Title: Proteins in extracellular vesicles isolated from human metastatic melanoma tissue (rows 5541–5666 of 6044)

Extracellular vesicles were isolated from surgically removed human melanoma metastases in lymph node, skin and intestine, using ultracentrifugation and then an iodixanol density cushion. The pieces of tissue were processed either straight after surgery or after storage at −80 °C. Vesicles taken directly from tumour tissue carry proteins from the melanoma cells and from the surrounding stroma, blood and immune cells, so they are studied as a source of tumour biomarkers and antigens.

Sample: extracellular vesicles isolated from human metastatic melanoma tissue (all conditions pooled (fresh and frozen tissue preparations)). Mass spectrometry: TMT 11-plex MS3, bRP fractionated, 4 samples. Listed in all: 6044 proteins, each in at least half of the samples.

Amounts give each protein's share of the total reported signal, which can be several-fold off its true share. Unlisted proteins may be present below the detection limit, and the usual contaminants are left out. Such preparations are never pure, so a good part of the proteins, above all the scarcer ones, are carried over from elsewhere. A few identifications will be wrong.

{"rank": 5541, "gene": "UBR3", "protein": "E3 ubiquitin-protein ligase UBR3", "share (ppm)": 9.5, "annotated_in": "membrane"}
{"rank": 5542, "gene": "SMC6", "protein": "Structural maintenance of chromosomes protein 6", "share (ppm)": 9.5, "annotated_in": "nucleus and chromosome"}
{"rank": 5543, "gene": "TANGO6", "protein": "Transport and Golgi organization protein 6 homolog", "share (ppm)": 9.4, "annotated_in": "membrane"}
{"rank": 5544, "gene": "TAF2", "protein": "Transcription initiation factor TFIID subunit 2", "share (ppm)": 9.4, "annotated_in": "nucleus"}
{"rank": 5545, "gene": "DGKE", "protein": "Diacylglycerol kinase epsilon", "share (ppm)": 9.4, "annotated_in": "membrane and cytoplasm"}
{"rank": 5546, "gene": "TRA2B", "protein": "Transformer-2 protein homolog beta", "share (ppm)": 9.4, "annotated_in": "nucleus"}
{"rank": 5547, "gene": "AHCTF1", "protein": "Protein ELYS", "share (ppm)": 9.4, "annotated_in": "cytoplasm and nucleus"}
{"rank": 5548, "gene": "NUDCD3", "protein": "NudC domain-containing protein 3", "share (ppm)": 9.4, "annotated_in": ""}
{"rank": 5549, "gene": "INTS13", "protein": "Integrator complex subunit 13", "share (ppm)": 9.3, "annotated_in": "nucleus and cytoplasm"}
{"rank": 5550, "gene": "VAMP3", "protein": "Vesicle-associated membrane protein 3", "share (ppm)": 9.3, "annotated_in": "early endosome membrane and recycling endosome membrane"}
{"rank": 5551, "gene": "KIF1C", "protein": "Kinesin-like protein KIF1C", "share (ppm)": 9.3, "annotated_in": "cytoplasm and cytoskeleton"}
{"rank": 5552, "gene": "PCNX3", "protein": "Pecanex-like protein 3", "share (ppm)": 9.3, "annotated_in": "membrane"}
{"rank": 5553, "gene": "CDYL", "protein": "Chromodomain Y-like protein", "share (ppm)": 9.3, "annotated_in": "nucleus and chromosome"}
{"rank": 5554, "gene": "RASGRP4", "protein": "RAS guanyl-releasing protein 4", "share (ppm)": 9.2, "annotated_in": "cytoplasm and cell membrane"}
{"rank": 5555, "gene": "PPTC7", "protein": "Protein phosphatase PTC7 homolog", "share (ppm)": 9.2, "annotated_in": "mitochondrion"}
{"rank": 5556, "gene": "BABAM1", "protein": "BRISC and BRCA1-A complex member 1", "share (ppm)": 9.2, "annotated_in": "cytoplasm and nucleus"}
{"rank": 5557, "gene": "RECQL5", "protein": "ATP-dependent DNA helicase Q5", "share (ppm)": 9.2, "annotated_in": "nucleus and nucleoplasm"}
{"rank": 5558, "gene": "SNRPF", "protein": "Small nuclear ribonucleoprotein F", "share (ppm)": 9.2, "annotated_in": "cytoplasm and cytosol"}
{"rank": 5559, "gene": "AP3B2", "protein": "AP-3 complex subunit beta-2", "share (ppm)": 9.2, "annotated_in": "cytoplasmic vesicle and clathrin-coated vesicle membrane"}
{"rank": 5560, "gene": "CAB39L", "protein": "Calcium-binding protein 39-like", "share (ppm)": 9.1, "annotated_in": ""}
{"rank": 5561, "gene": "NUFIP2", "protein": "FMR1-interacting protein NUFIP2", "share (ppm)": 9.1, "annotated_in": "nucleus and cytoplasm"}
{"rank": 5562, "gene": "SEPTIN8", "protein": "Septin-8", "share (ppm)": 9.1, "annotated_in": "cytoplasm and cytoskeleton"}
{"rank": 5563, "gene": "ASL", "protein": "Argininosuccinate lyase", "share (ppm)": 9.1, "annotated_in": ""}
{"rank": 5564, "gene": "PLCD1", "protein": "1-phosphatidylinositol 4,5-bisphosphate phosphodiesterase delta-1", "share (ppm)": 9.1, "annotated_in": ""}
{"rank": 5565, "gene": "JUND", "protein": "Transcription factor JunD", "share (ppm)": 9.1, "annotated_in": "nucleus"}
{"rank": 5566, "gene": "SHARPIN", "protein": "Sharpin", "share (ppm)": 9.1, "annotated_in": "cytoplasm and cytosol"}
{"rank": 5567, "gene": "RHOC", "protein": "Rho-related GTP-binding protein RhoC", "share (ppm)": 9, "annotated_in": "cell membrane and cleavage furrow"}
{"rank": 5568, "gene": "CYP2S1", "protein": "Cytochrome P450 2S1", "share (ppm)": 9, "annotated_in": "endoplasmic reticulum and microsome membrane"}
{"rank": 5569, "gene": "RAP2C", "protein": "Ras-related protein Rap-2c", "share (ppm)": 9, "annotated_in": "cytoplasm and recycling endosome membrane"}
{"rank": 5570, "gene": "MFSD6", "protein": "Major facilitator superfamily domain-containing protein 6", "share (ppm)": 9, "annotated_in": "membrane"}
{"rank": 5571, "gene": "PPP1R3D", "protein": "Protein phosphatase 1 regulatory subunit 3D", "share (ppm)": 9, "annotated_in": ""}
{"rank": 5572, "gene": "PYCARD", "protein": "Apoptosis-associated speck-like protein containing a CARD", "share (ppm)": 8.9, "annotated_in": "cytoplasm and inflammasome"}
{"rank": 5573, "gene": "SEC14L2", "protein": "SEC14-like protein 2", "share (ppm)": 8.8, "annotated_in": "cytoplasm and nucleus"}
{"rank": 5574, "gene": "MSRB2", "protein": "Methionine-R-sulfoxide reductase B2, mitochondrial", "share (ppm)": 8.8, "annotated_in": "mitochondrion"}
{"rank": 5575, "gene": "PAAF1", "protein": "Proteasomal ATPase-associated factor 1", "share (ppm)": 8.8, "annotated_in": ""}
{"rank": 5576, "gene": "CRLF3", "protein": "Cytokine receptor-like factor 3", "share (ppm)": 8.8, "annotated_in": "cytoplasm"}
{"rank": 5577, "gene": "BBS1", "protein": "BBSome complex member BBS1", "share (ppm)": 8.8, "annotated_in": "cell projection and cilium membrane"}
{"rank": 5578, "gene": "CADPS", "protein": "Calcium-dependent secretion activator 1", "share (ppm)": 8.8, "annotated_in": "synapse and cytoplasmic vesicle"}
{"rank": 5579, "gene": "LOXL2", "protein": "Lysyl oxidase homolog 2", "share (ppm)": 8.7, "annotated_in": "secreted and extracellular space"}
{"rank": 5580, "gene": "REL", "protein": "Proto-oncogene c-Rel", "share (ppm)": 8.7, "annotated_in": "nucleus"}
{"rank": 5581, "gene": "LRP6", "protein": "Low-density lipoprotein receptor-related protein 6", "share (ppm)": 8.7, "annotated_in": "cell membrane and endoplasmic reticulum"}
{"rank": 5582, "gene": "UBQLN1", "protein": "Ubiquilin-1", "share (ppm)": 8.7, "annotated_in": "cytoplasm and nucleus"}
{"rank": 5583, "gene": "MIB1", "protein": "E3 ubiquitin-protein ligase MIB1", "share (ppm)": 8.7, "annotated_in": "cytoplasm and cytoskeleton"}
{"rank": 5584, "gene": "DROSHA", "protein": "Ribonuclease 3", "share (ppm)": 8.7, "annotated_in": "nucleus and nucleolus"}
{"rank": 5585, "gene": "WRAP53", "protein": "Telomerase Cajal body protein 1", "share (ppm)": 8.7, "annotated_in": "nucleus and cajal body"}
{"rank": 5586, "gene": "LILRB1", "protein": "Leukocyte immunoglobulin-like receptor subfamily B member 1", "share (ppm)": 8.7, "annotated_in": "cell membrane and secreted"}
{"rank": 5587, "gene": "ZNF69", "protein": "Zinc finger protein 69", "share (ppm)": 8.7, "annotated_in": "nucleus"}
{"rank": 5588, "gene": "KIF2C", "protein": "Kinesin-like protein KIF2C", "share (ppm)": 8.7, "annotated_in": "cytoplasm and cytoskeleton"}
{"rank": 5589, "gene": "CCRL2", "protein": "C-C chemokine receptor-like 2", "share (ppm)": 8.7, "annotated_in": "cell membrane"}
{"rank": 5590, "gene": "OTULINL", "protein": "Inactive ubiquitin thioesterase OTULINL", "share (ppm)": 8.6, "annotated_in": "cytoplasm and endoplasmic reticulum"}
{"rank": 5591, "gene": "RTF2", "protein": "Replication termination factor 2", "share (ppm)": 8.6, "annotated_in": "chromosome"}
{"rank": 5592, "gene": "WDR76", "protein": "WD repeat-containing protein 76", "share (ppm)": 8.6, "annotated_in": ""}
{"rank": 5593, "gene": "WDFY4", "protein": "WD repeat- and FYVE domain-containing protein 4", "share (ppm)": 8.6, "annotated_in": "early endosome and endoplasmic reticulum"}
{"rank": 5594, "gene": "NCBP3", "protein": "Nuclear cap-binding protein subunit 3", "share (ppm)": 8.6, "annotated_in": "nucleus and cytoplasm"}
{"rank": 5595, "gene": "SCARF2", "protein": "Scavenger receptor class F member 2", "share (ppm)": 8.6, "annotated_in": "membrane"}
{"rank": 5596, "gene": "TNFRSF10C", "protein": "Tumor necrosis factor receptor superfamily member 10C", "share (ppm)": 8.6, "annotated_in": "cell membrane"}
{"rank": 5597, "gene": "DEF6", "protein": "Differentially expressed in FDCP 6 homolog", "share (ppm)": 8.6, "annotated_in": "cytoplasm and cell membrane"}
{"rank": 5598, "gene": "ACTR3B", "protein": "Actin-related protein 3B", "share (ppm)": 8.6, "annotated_in": "cytoplasm and cytoskeleton"}
{"rank": 5599, "gene": "NR3C1", "protein": "Glucocorticoid receptor", "share (ppm)": 8.5, "annotated_in": "cytoplasm and nucleus"}
{"rank": 5600, "gene": "PNPLA8", "protein": "Calcium-independent phospholipase A2-gamma", "share (ppm)": 8.5, "annotated_in": "endoplasmic reticulum and mitochondrion"}
{"rank": 5601, "gene": "PAQR4", "protein": "Progestin and adipoQ receptor family member 4", "share (ppm)": 8.5, "annotated_in": "Golgi"}
{"rank": 5602, "gene": "NGFR", "protein": "Tumor necrosis factor receptor superfamily member 16", "share (ppm)": 8.5, "annotated_in": "cell membrane and cytoplasm"}
{"rank": 5603, "gene": "GFPT2", "protein": "Glutamine--fructose-6-phosphate aminotransferase [isomerizing] 2", "share (ppm)": 8.5, "annotated_in": ""}
{"rank": 5604, "gene": "TLR1", "protein": "Toll-like receptor 1", "share (ppm)": 8.5, "annotated_in": "cell membrane and cytoplasmic vesicle"}
{"rank": 5605, "gene": "WDR13", "protein": "WD repeat-containing protein 13", "share (ppm)": 8.4, "annotated_in": "nucleus"}
{"rank": 5606, "gene": "RSAD1", "protein": "Radical S-adenosyl methionine domain-containing protein 1, mitochondrial", "share (ppm)": 8.4, "annotated_in": "mitochondrion"}
{"rank": 5607, "gene": "CDC73", "protein": "Parafibromin", "share (ppm)": 8.4, "annotated_in": "nucleus"}
{"rank": 5608, "gene": "TMEM143", "protein": "Transmembrane protein 143", "share (ppm)": 8.4, "annotated_in": "membrane"}
{"rank": 5609, "gene": "HYAL2", "protein": "Hyaluronidase-2", "share (ppm)": 8.3, "annotated_in": "cell membrane"}
{"rank": 5610, "gene": "PDE6D", "protein": "Retinal rod rhodopsin-sensitive cGMP 3',5'-cyclic phosphodiesterase subunit delta", "share (ppm)": 8.3, "annotated_in": "cytoplasm and cytosol"}
{"rank": 5611, "gene": "TRIAP1", "protein": "TP53-regulated inhibitor of apoptosis 1", "share (ppm)": 8.3, "annotated_in": "mitochondrion"}
{"rank": 5612, "gene": "KAT6A", "protein": "Histone acetyltransferase KAT6A", "share (ppm)": 8.3, "annotated_in": "nucleus and nucleolus"}
{"rank": 5613, "gene": "SERPINA6", "protein": "Corticosteroid-binding globulin", "share (ppm)": 8.3, "annotated_in": "secreted"}
{"rank": 5614, "gene": "SKAP2", "protein": "Src kinase-associated phosphoprotein 2", "share (ppm)": 8.3, "annotated_in": "cytoplasm"}
{"rank": 5615, "gene": "LPL", "protein": "Lipoprotein lipase", "share (ppm)": 8.3, "annotated_in": "cell membrane and secreted"}
{"rank": 5616, "gene": "DENND6A", "protein": "Protein DENND6A", "share (ppm)": 8.3, "annotated_in": "recycling endosome and cytoplasm"}
{"rank": 5617, "gene": "RPS27L", "protein": "Ribosomal protein eS27-like", "share (ppm)": 8.3, "annotated_in": ""}
{"rank": 5618, "gene": "TTI2", "protein": "TELO2-interacting protein 2", "share (ppm)": 8.2, "annotated_in": ""}
{"rank": 5619, "gene": "CPEB2", "protein": "Cytoplasmic polyadenylation element-binding protein 2", "share (ppm)": 8.2, "annotated_in": "cytoplasm"}
{"rank": 5620, "gene": "ZDHHC21", "protein": "Palmitoyltransferase ZDHHC21", "share (ppm)": 8.2, "annotated_in": "Golgi and cell membrane"}
{"rank": 5621, "gene": "ARHGEF11", "protein": "Rho guanine nucleotide exchange factor 11", "share (ppm)": 8.2, "annotated_in": "cytoplasm and membrane"}
{"rank": 5622, "gene": "PTPRE", "protein": "Receptor-type tyrosine-protein phosphatase epsilon", "share (ppm)": 8.2, "annotated_in": "cell membrane and cytoplasm"}
{"rank": 5623, "gene": "ADAMTS2", "protein": "A disintegrin and metalloproteinase with thrombospondin motifs 2", "share (ppm)": 8.2, "annotated_in": "secreted and extracellular space"}
{"rank": 5624, "gene": "USP9Y", "protein": "Ubiquitin carboxyl-terminal hydrolase 9Y", "share (ppm)": 8.2, "annotated_in": ""}
{"rank": 5625, "gene": "TNXB", "protein": "Tenascin-X", "share (ppm)": 8.2, "annotated_in": "secreted and extracellular space"}
{"rank": 5626, "gene": "NGDN", "protein": "Neuroguidin", "share (ppm)": 8.2, "annotated_in": "nucleus and nucleolus"}
{"rank": 5627, "gene": "BICD2", "protein": "Protein bicaudal D homolog 2", "share (ppm)": 8.1, "annotated_in": "Golgi and cytoplasm"}
{"rank": 5628, "gene": "MTMR12", "protein": "Myotubularin-related protein 12", "share (ppm)": 8.1, "annotated_in": "cytoplasm and sarcoplasmic reticulum"}
{"rank": 5629, "gene": "DCBLD2", "protein": "Discoidin, CUB and LCCL domain-containing protein 2", "share (ppm)": 8, "annotated_in": "membrane"}
{"rank": 5630, "gene": "ARHGEF6", "protein": "Rho guanine nucleotide exchange factor 6", "share (ppm)": 8, "annotated_in": "cell projection and lamellipodium"}
{"rank": 5631, "gene": "IGLV9-49", "protein": "Immunoglobulin lambda variable 9-49", "share (ppm)": 8, "annotated_in": "secreted and cell membrane"}
{"rank": 5632, "gene": "EIF4A2", "protein": "Eukaryotic initiation factor 4A-II", "share (ppm)": 8, "annotated_in": ""}
{"rank": 5633, "gene": "PRSS33", "protein": "Serine protease 33", "share (ppm)": 7.9, "annotated_in": "secreted"}
{"rank": 5634, "gene": "MON1A", "protein": "Vacuolar fusion protein MON1 homolog A", "share (ppm)": 7.9, "annotated_in": ""}
{"rank": 5635, "gene": "LATS1", "protein": "Serine/threonine-protein kinase LATS1", "share (ppm)": 7.9, "annotated_in": "cytoplasm and cytoskeleton"}
{"rank": 5636, "gene": "CADPS2", "protein": "Calcium-dependent secretion activator 2", "share (ppm)": 7.9, "annotated_in": "cytoplasmic vesicle membrane and synapse"}
{"rank": 5637, "gene": "RAB6D", "protein": "Ras-related protein Rab-6D", "share (ppm)": 7.9, "annotated_in": ""}
{"rank": 5638, "gene": "SDSL", "protein": "Serine dehydratase-like", "share (ppm)": 7.9, "annotated_in": ""}
{"rank": 5639, "gene": "HDHD2", "protein": "Haloacid dehalogenase-like hydrolase domain-containing protein 2", "share (ppm)": 7.8, "annotated_in": ""}
{"rank": 5640, "gene": "EFEMP2", "protein": "EGF-containing fibulin-like extracellular matrix protein 2", "share (ppm)": 7.8, "annotated_in": "secreted and extracellular space"}
{"rank": 5641, "gene": "INTS15", "protein": "Integrator complex subunit 15", "share (ppm)": 7.8, "annotated_in": "nucleus and chromosome"}
{"rank": 5642, "gene": "ZFP91", "protein": "E3 ubiquitin-protein ligase ZFP91", "share (ppm)": 7.8, "annotated_in": "nucleus"}
{"rank": 5643, "gene": "IK", "protein": "Protein Red", "share (ppm)": 7.8, "annotated_in": "nucleus and nucleoplasm"}
{"rank": 5644, "gene": "ZC3H11B", "protein": "Zinc finger CCCH domain-containing protein 11B", "share (ppm)": 7.8, "annotated_in": ""}
{"rank": 5645, "gene": "CLK1", "protein": "Dual specificity protein kinase CLK1", "share (ppm)": 7.8, "annotated_in": "nucleus"}
{"rank": 5646, "gene": "LRP10", "protein": "Low-density lipoprotein receptor-related protein 10", "share (ppm)": 7.7, "annotated_in": "membrane and coated pit"}
{"rank": 5647, "gene": "FBP1", "protein": "Fructose-1,6-bisphosphatase 1", "share (ppm)": 7.7, "annotated_in": ""}
{"rank": 5648, "gene": "ARID1A", "protein": "AT-rich interactive domain-containing protein 1A", "share (ppm)": 7.7, "annotated_in": "nucleus"}
{"rank": 5649, "gene": "LRRC17", "protein": "Leucine-rich repeat-containing protein 17", "share (ppm)": 7.7, "annotated_in": "secreted and extracellular space"}
{"rank": 5650, "gene": "RPS27", "protein": "Small ribosomal subunit protein eS27", "share (ppm)": 7.7, "annotated_in": "cytoplasm and nucleus"}
{"rank": 5651, "gene": "DPF2", "protein": "Zinc finger protein ubi-d4", "share (ppm)": 7.7, "annotated_in": "nucleus and cytoplasm"}
{"rank": 5652, "gene": "HEXIM1", "protein": "Protein HEXIM1", "share (ppm)": 7.7, "annotated_in": "nucleus and cytoplasm"}
{"rank": 5653, "gene": "TAF9", "protein": "Transcription initiation factor TFIID subunit 9", "share (ppm)": 7.7, "annotated_in": "nucleus"}
{"rank": 5654, "gene": "SYNRG", "protein": "Synergin gamma", "share (ppm)": 7.6, "annotated_in": "cytoplasm and Golgi"}
{"rank": 5655, "gene": "TRIM22", "protein": "E3 ubiquitin-protein ligase TRIM22", "share (ppm)": 7.6, "annotated_in": "cytoplasm and nucleus"}
{"rank": 5656, "gene": "YTHDF3", "protein": "YTH domain-containing family protein 3", "share (ppm)": 7.6, "annotated_in": "cytoplasm and cytosol"}
{"rank": 5657, "gene": "FBXO45", "protein": "F-box/SPRY domain-containing protein 1", "share (ppm)": 7.6, "annotated_in": "secreted and postsynaptic cell membrane"}
{"rank": 5658, "gene": "UBE2J1", "protein": "Ubiquitin-conjugating enzyme E2 J1", "share (ppm)": 7.6, "annotated_in": "endoplasmic reticulum"}
{"rank": 5659, "gene": "PIK3CA", "protein": "Phosphatidylinositol 4,5-bisphosphate 3-kinase catalytic subunit alpha isoform", "share (ppm)": 7.6, "annotated_in": ""}
{"rank": 5660, "gene": "UPF3A", "protein": "Regulator of nonsense transcripts 3A", "share (ppm)": 7.6, "annotated_in": "nucleus and cytoplasm"}
{"rank": 5661, "gene": "SMG6", "protein": "Telomerase-binding protein EST1A", "share (ppm)": 7.6, "annotated_in": "nucleus and nucleolus"}
{"rank": 5662, "gene": "RAB3IL1", "protein": "Guanine nucleotide exchange factor for Rab-3A", "share (ppm)": 7.6, "annotated_in": ""}
{"rank": 5663, "gene": "ANKRD17", "protein": "Ankyrin repeat domain-containing protein 17", "share (ppm)": 7.5, "annotated_in": "cytoplasm and nucleus"}
{"rank": 5664, "gene": "FCGBP", "protein": "IgGFc-binding protein", "share (ppm)": 7.5, "annotated_in": "secreted"}
{"rank": 5665, "gene": "PRG4", "protein": "Proteoglycan 4", "share (ppm)": 7.5, "annotated_in": "secreted"}
{"rank": 5666, "gene": "SLC25A23", "protein": "Mitochondrial adenyl nucleotide antiporter SLC25A23", "share (ppm)": 7.5, "annotated_in": "mitochondrion"}